# Caveolin-1 (CAV1) in Homo sapiens [Q03135] (entries 1 to 236 of 945)

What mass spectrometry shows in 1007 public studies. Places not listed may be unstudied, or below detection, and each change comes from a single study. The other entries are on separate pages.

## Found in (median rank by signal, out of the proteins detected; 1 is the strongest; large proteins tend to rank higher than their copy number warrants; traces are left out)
  endothelial colony forming cells: rank 10 of 8300 (1 study)
  Ewing sarcoma cells: rank 58 of 7300 (1 study)
  hTERT-BJ-5ta fibroblasts: rank 39 of 2300 (1 study)
  synovial membrane: rank 73 of 7000 (1 study)
  SCC-25 cells: rank 52 of 3300 (1 study)
  temporal artery: rank 62 of 4200 (1 study)
  dermal lymphatic endothelial cells: rank 70 of 4600 (1 study)
  thoracic aorta: rank 85 of 6800 (1 study)
  meibomian gland carcinoma cells: rank 64 of 3800 (1 study)
  liver sinusoidal endothelial cells: rank 88 of 6800 (1 study)
  CuFi-5 cells: rank 65 of 3700 (1 study)
  occipital artery: rank 70 of 4200 (1 study)
  visceral adipose tissue: rank 55 of 2300 (3 studies, 24 to 170)
  right atrial appendage: rank 74 of 3900 (1 study)
  olfactory mucosa: rank 78 of 3300 (1 study)
  colon submucosa/wall: rank 77 of 3000 (1 study)
  brown adipocytes: rank 81 of 3100 (1 study)
  RCC4 cells: rank 120 of 6300 (1 study)
  gingival fibroblasts (Homo sapiens with Human alphaherpesvirus 1): rank 120 of 5200 (1 study)
  blood outgrowth endothelial cells: rank 150 of 8300 (1 study)
  lung microvascular endothelial cells: rank 110 of 4600 (1 study)
  H1975 cells: rank 90 of 3000 (1 study)
  HFF-1 cells (Homo sapiens with Monkeypox virus): rank 95 of 3000 (1 study)
  adipose-derived stem cells: rank 96 of 3100 (1 study)
  HFF-1 cells: rank 120 of 4700 (4 studies, 28 to 290)
  proximal tubular epithelial cells: rank 140 of 6400 (1 study)
  aortic smooth muscle cells: rank 130 of 5300 (1 study)
  olfactory neuroepithelial cells: rank 100 of 2900 (1 study)
  coronary artery smooth muscle cells: rank 110 of 3600 (2 studies, 95 to 130)
  EA.hy926 cells: rank 170 of 7900 (2 studies, 120 to 210)
  KYSE-270 cells: rank 170 of 8300 (1 study)
  bone marrow mesenchymal stromal cells: rank 130 of 4800 (2 studies, 63 to 210)
  mesangial cells: rank 160 of 6800 (1 study)
  SGBS preadipocytes: rank 99 of 2600 (1 study)
  WI-38 cells: rank 98 of 2500 (1 study)
  skin fibroblasts: rank 130 of 4100 (9 studies, middle half 64 to 200)
  dermal fibroblasts: rank 140 of 5300 (10 studies, middle half 120 to 200)
  subcutaneous adipose tissue: rank 110 of 3100 (4 studies, 71 to 140)
  amniotic fluid cells: rank 110 of 2700 (1 study)
  limbal epithelial stem cells: rank 140 of 4100 (1 study)
  N/TERT-1 keratinocytes: rank 180 of 6900 (1 study)
  lens: rank 63 of 880 (2 studies, 60 to 66)
  fibroblasts: rank 160 of 5700 (6 studies, 91 to 440)
  kidney endothelial cells: rank 200 of 8500 (1 study)
  QH cells: rank 130 of 3500 (1 study)
  BT40 cells: rank 150 of 4600 (1 study)
  gingival epithelial cells: rank 75 of 1100 (1 study)
  pericytes (Homo sapiens with Severe acute respiratory syndrome coronavirus 2): rank 180 of 6500 (1 study)
  cultured adipocytes: rank 180 of 6000 (1 study)
  femoral artery: rank 140 of 3600 (1 study)
  Hs 578T cells: rank 170 of 5800 (1 study)
  pericytes (Homo sapiens with Human immunodeficiency virus 1 with Severe acute respiratory syndrome coronavirus 2): rank 190 of 6500 (1 study)
  valve interstitial cells: rank 200 of 7600 (1 study)
  KGN cells: rank 150 of 4100 (3 studies, 140 to 260)
  liver endothelial cells: rank 220 of 8400 (1 study)
  cardiac endothelial cells: rank 220 of 8400 (1 study)
  lung endothelial cells: rank 230 of 8500 (1 study)
  BxPC-3 cells: rank 140 of 3300 (3 studies, 140 to 350)
  hepatic stellate cells: rank 200 of 6400 (1 study)
  intracellular in epithelial cells (Pseudomonas aeruginosa with Homo sapiens): rank 160 of 4200 (1 study)
  umbilical vein endothelial cells: rank 160 of 4100 (6 studies, 75 to 1400)
  pericytes: rank 210 of 6500 (1 study)
  HFFF2 cells: rank 220 of 6700 (1 study)
  IMR-90 cells: rank 230 of 7500 (1 study)
  BLM cells: rank 240 of 7700 (1 study)
  brain microvascular endothelial cells: rank 190 of 4900 (5 studies, 110 to 270)
  SK-HEP-1 cells: rank 170 of 3600 (1 study)
  foreskin fibroblasts: rank 150 of 3000 (3 studies, 120 to 240)
  aortic endothelial cells: rank 220 of 6100 (2 studies, 170 to 270)
  MFM223 and MDA-MB-231 cells: rank 230 of 6900 (1 study)
  HFF-1 cells (Homo sapiens with Human betaherpesvirus 5): rank 200 of 5100 (1 study)
  muscle-tendon tissue: rank 160 of 3000 (1 study)
  brain endothelial cells: rank 260 of 8500 (1 study)
  synovial fibroblasts: rank 130 of 2200 (3 studies, 120 to 240)
  LN-18 cells: rank 140 of 2300 (1 study)
  keratinocytes: rank 180 of 4000 (5 studies, 140 to 450)
  HSMM-C3 cells: rank 200 of 4100 (1 study)
  1BR3-hTERT cells: rank 270 of 7400 (1 study)
  ovary: rank 190 of 3600 (2 studies, 130 to 240)
  JSQ-3 cells: rank 180 of 3300 (1 study)
  bronchial epithelial cells (Homo sapiens with Severe acute respiratory syndrome-related coronavirus): rank 240 of 5400 (1 study)
  myoblasts (Homo sapiens with Zika virus): rank 180 of 3300 (1 study)
  Hs 766T cells: rank 170 of 2700 (1 study)
  bronchial epithelial cells (Homo sapiens with Severe acute respiratory syndrome coronavirus 2): rank 240 of 5400 (1 study)
  bile duct: rank 230 of 4600 (1 study)
  left ventricle: rank 240 of 5000 (5 studies, 180 to 460)
  hCMEC/D3 cells: rank 250 of 5500 (2 studies, 160 to 340)
  glioma stem cells: rank 280 of 7000 (3 studies, 230 to 880)
  EBC-1 cells: rank 240 of 5000 (2 studies, 110 to 380)
  HSC-6 cells: rank 200 of 3200 (1 study)
  bronchial epithelial cells: rank 210 of 3600 (2 studies, 200 to 220)
  cultured breast cell line: rank 300 of 6900 (1 study)
  SNU-387 cells: rank 290 of 6300 (2 studies, 180 to 400)
  interventricular septum: rank 270 of 5400 (1 study)
  OKF6/TERT1 cells: rank 240 of 4100 (1 study)
  TIG-3 cells: rank 300 of 6700 (1 study)
  infrarenal aorta: rank 180 of 2300 (1 study)
  kidney tubular epithelial cells: rank 360 of 9200 (1 study)
  abdominal aorta: rank 93 of 600 (1 study)
  PEO1 cells: rank 300 of 6300 (1 study)
  astrocytes (Homo sapiens with Severe acute respiratory syndrome coronavirus 2): rank 290 of 5600 (1 study)
  thrombus: rank 180 of 2300 (1 study)
  cancer-associated fibroblasts: rank 320 of 6700 (2 studies, 140 to 490)
  cytotrophoblast progenitor cells: rank 210 of 2900 (1 study)
  MRC-5 cells (Homo sapiens with Simian adenovirus Y25 with Severe acute respiratory syndrome coronavirus 2): rank 300 of 5900 (1 study)
  bone marrow stromal stem cells: rank 240 of 3700 (1 study)
  dermis: rank 210 of 2500 (2 studies, 120 to 300)
  BJ-5ta cells: rank 340 of 6400 (1 study)
  EGI-1 cells: rank 320 of 5800 (1 study)
  astrocytes (Homo sapiens with Human immunodeficiency virus 1 with Severe acute respiratory syndrome coronavirus 2): rank 320 of 5600 (1 study)
  SK-OV-3 cells: rank 280 of 4400 (4 studies, 170 to 520)
  articular chondrocytes: rank 270 of 4000 (2 studies, 120 to 420)
  3D bone model: rank 250 of 3300 (1 study)
  HBEC3-KT cells: rank 300 of 4600 (1 study)
  NCI-H1975 cells: rank 330 of 5500 (2 studies, 120 to 530)
  myocardium: rank 240 of 2800 (1 study)
  appendix: rank 210 of 2000 (1 study)
  myotubes: rank 230 of 2500 (3 studies, 110 to 420)
  lung alveoli: rank 190 of 1700 (1 study)
  A431 cells: rank 380 of 6200 (4 studies, 200 to 600)
  HMEC-1 cells: rank 280 of 3300 (1 study)
  SU.86.86 cells: rank 440 of 7900 (1 study)
  tumor pericytes: rank 370 of 5600 (1 study)
  DKFZ-BT40 cells: rank 380 of 5600 (1 study)
  cholangiocytes: rank 430 of 7500 (1 study)
  anus: rank 250 of 2600 (1 study)
  peritoneum: rank 90 of 320 (1 study)
  MRC-5 cells: rank 300 of 3500 (3 studies, 260 to 970)
  testicular peritubular cells: rank 260 of 2600 (2 studies, 140 to 370)
  AC16 cells: rank 410 of 6500 (2 studies, 400 to 410)
  HGEK-16 gingival keratinocytes (Homo sapiens with Aggregatibacter aphrophilus with Aggregatibacter actinomycetemcomitans): rank 290 of 3300 (1 study)
  HMC3 cells: rank 460 of 8100 (2 studies, 150 to 760)
  HGEK-16 gingival keratinocytes: rank 280 of 3100 (1 study)
  DKFZ-BT66 cells: rank 390 of 5700 (1 study)
  NCI-H292 cells: rank 400 of 6000 (1 study)
  bone marrow mesenchymal progenitor cells: rank 310 of 3500 (1 study)
  GAMG cells: rank 440 of 7000 (2 studies, 180 to 700)
  paraganglioma: rank 310 of 3500 (1 study)
  type 1 skeletal muscle fibers: rank 230 of 1900 (1 study)
  cardiac fibroblasts: rank 300 of 3200 (2 studies, 170 to 430)
  type 2 skeletal muscle fibers: rank 240 of 1900 (1 study)
  placenta barrier model: rank 450 of 7000 (1 study)
  breast: rank 280 of 2600 (5 studies, 250 to 620)
  HUVEC: rank 420 of 6000 (7 studies, 54 to 730)
  LX-2 cells: rank 460 of 7300 (2 studies, 52 to 880)
  HFFF-TERT fibroblasts (Homo sapiens with Vaccinia virus): rank 460 of 6900 (2 studies, 400 to 510)
  PNT1A cells: rank 400 of 5300 (1 study)
  adipocytes: rank 340 of 3700 (2 studies, 13 to 660)
  Tig120 fibroblasts: rank 320 of 3500 (1 study)
  fibroblasts (Homo sapiens with Human betaherpesvirus 5): rank 460 of 6900 (1 study)
  gastric cancer cell lines: rank 480 of 7500 (1 study)
  right ventricle myocardium: rank 280 of 2600 (1 study)
  alveolar type 2 epithelial cells: rank 280 of 2600 (1 study)
  skeletal muscle myotubes: rank 320 of 3400 (2 studies, 120 to 530)
  SK-MEL-147 cells: rank 500 of 8000 (1 study)
  epidermal keratinocytes: rank 300 of 2900 (3 studies, 280 to 2500)
  A549-ACE2 cells (Homo sapiens with Severe acute respiratory syndrome-related coronavirus): rank 420 of 5700 (1 study)
  soleus muscle: rank 380 of 4700 (2 studies, 380 to 390)
  spleen: rank 320 of 3200 (1 study)
  pancreatic ductal adenocarcinoma cells: rank 210 of 1400 (1 study)
  RPE1 cells: rank 350 of 3800 (4 studies, 70 to 840)
  left ventricle myocardium: rank 300 of 2700 (3 studies, 290 to 390)
  SCC61 cells: rank 330 of 3300 (1 study)
  U251 cells: rank 430 of 5400 (3 studies, 280 to 870)
  fibroblasts (Homo sapiens with Murine respirovirus): rank 500 of 7300 (1 study)
  iPSC-derived astrocytes (Homo sapiens with JC polyomavirus): rank 510 of 7600 (1 study)
  SW1990 cells: rank 490 of 7000 (1 study)
  BT12 cells: rank 280 of 2400 (1 study)
  HGEK-16 gingival keratinocytes (Homo sapiens with Aggregatibacter aphrophilus): rank 340 of 3300 (1 study)
  head and neck squamous cell carcinoma tumor: rank 570 of 9200 (1 study)
  SNU-423 cells: rank 480 of 6600 (1 study)
  intracranial artery: rank 120 of 420 (1 study)
  urinary bladder: rank 330 of 3100 (2 studies, 79 to 580)
  endometrial stromal cells: rank 210 of 1300 (1 study)
  podocytes: rank 310 of 2700 (2 studies, 130 to 480)
  A673 cells: rank 460 of 5900 (2 studies, 230 to 700)
  A549 cells (Homo sapiens with Influenza A virus): rank 510 of 7100 (4 studies, 290 to 1100)
  umbilical artery: rank 140 of 500 (1 study)
  skin: rank 360 of 3400 (9 studies, middle half 270 to 510)
  uterosacral ligament: rank 180 of 870 (1 study)
  left atrium: rank 450 of 5300 (1 study)
  SaOS-2 cells: rank 520 of 7000 (1 study)
  SKOV3-IP1 cells: rank 500 of 6300 (1 study)
  bone marrow stromal cells: rank 340 of 2800 (2 studies, 270 to 400)
  alveoli: rank 240 of 1400 (1 study)
  HaCaT cells (Homo sapiens with Human alphaherpesvirus 1): rank 490 of 5800 (1 study)
  coronary artery endothelial cells: rank 400 of 3900 (4 studies, 100 to 2300)
  meningioma: rank 260 of 1600 (2 studies, 220 to 290)
  143B cells: rank 430 of 4500 (1 study)
  HGEK-16 gingival keratinocytes (Homo sapiens with Aggregatibacter actinomycetemcomitans): rank 370 of 3300 (1 study)
  T24 cells: rank 520 of 6400 (2 studies, 210 to 820)
  heart: rank 340 of 2800 (5 studies, 160 to 560)
  HaCaT cells: rank 310 of 2300 (10 studies, middle half 230 to 460)
  ES-2 cells: rank 460 of 4800 (1 study)
  bone marrow mesenchymal stem cells: rank 420 of 4000 (3 studies, 270 to 1000)
  OECM-1 cells: rank 540 of 6700 (1 study)
  SQ20B cells: rank 380 of 3200 (1 study)
  heart left ventricle: rank 370 of 3100 (5 studies, 210 to 890)
  SK-N-SH cells: rank 390 of 3300 (1 study)
  nasal mucosa: rank 330 of 2400 (2 studies, 220 to 450)
  placental villi (Homo sapiens with Zika virus): rank 380 of 3200 (1 study)
  myoblasts: rank 350 of 2700 (2 studies, 300 to 400)
  H441 cells: rank 600 of 7600 (3 studies, 160 to 840)
  colon: rank 450 of 4300 (8 studies, middle half 240 to 940)
  nucleus pulposus: rank 200 of 830 (1 study)
  A549 cells (Homo sapiens with Influenza B virus): rank 510 of 5300 (1 study)
  MCF10A cells: rank 410 of 3400 (11 studies, middle half 250 to 700)
  1321N1 cells: rank 730 of 11000 (1 study)
  HPNE cells: rank 500 of 4900 (1 study)
  HFFF-TERT fibroblasts: rank 590 of 6900 (2 studies, 520 to 660)
  BT-549 cells: rank 550 of 5900 (4 studies, 160 to 2900)
  intestine: rank 330 of 2200 (1 study)
  triple-negative breast cancer cells: rank 340 of 2300 (1 study)
  placental villi: rank 410 of 3200 (1 study)
  neuroblastoma cells: rank 200 of 800 (1 study)
  glioblastoma stem cells: rank 390 of 2900 (2 studies, 210 to 580)
  mitral valve: rank 400 of 3000 (1 study)
  iPSC-derived endothelial cells: rank 600 of 6700 (1 study)
  NCI-H1650 cells: rank 420 of 3300 (1 study)
  SiHa cells (Homo sapiens with Human papillomavirus type 16): rank 460 of 3900 (1 study)
  osteoblasts: rank 620 of 7100 (1 study)
  mural thrombus: rank 310 of 1700 (1 study)
  HPAC cells: rank 480 of 4300 (2 studies, 270 to 690)
  HLE-B3 cells: rank 510 of 4600 (1 study)
  fibroblasts (Homo sapiens with human cytomegalovirus): rank 610 of 6600 (1 study)
  DU145 cells: rank 590 of 6200 (2 studies, 390 to 790)
  carotid artery: rank 350 of 2200 (1 study)
  N/TERT keratinocytes: rank 520 of 4700 (1 study)
  ERα-CALUX cells: rank 520 of 4700 (1 study)
  aortic valve: rank 470 of 3800 (1 study)
  lymph node perfusate: rank 290 of 1500 (1 study)
  BEAS-2B cells: rank 390 of 2500 (3 studies, 370 to 600)
  iPSC-derived astrocytes: rank 640 of 6800 (4 studies, 100 to 2200)
  A-498 cells: rank 670 of 7400 (1 study)
  organotypic epidermis: rank 640 of 6700 (1 study)
  mesenchymal stem cells: rank 540 of 4800 (4 studies, 140 to 1600)